## Uncharacterized protein (NDRG2), Cavia porcellus

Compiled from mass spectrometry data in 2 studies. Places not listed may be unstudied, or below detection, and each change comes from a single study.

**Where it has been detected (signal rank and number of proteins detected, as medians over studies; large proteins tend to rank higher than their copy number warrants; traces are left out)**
retina  #1200 of 6600 (1 study)
choroid  #1200 of 6700 (1 study)
cochlea  #630 of 1300 (1 study)
sclera  #3000 of 6100 (1 study)